**A0A140VJY7, Testicular tissue protein Li 214, Homo sapiens**

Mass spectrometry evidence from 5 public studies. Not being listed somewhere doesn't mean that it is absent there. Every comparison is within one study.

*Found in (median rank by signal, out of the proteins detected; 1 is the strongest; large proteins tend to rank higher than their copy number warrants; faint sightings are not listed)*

liver microtissues | no. 560 of 1300 (1 study)
coronary artery smooth muscle cells | no. 980 of 3600 (2 studies, 900 to 1100)
blood platelets | no. 1400 of 4100 (1 study)
T24 cells | no. 1800 of 5700 (1 study)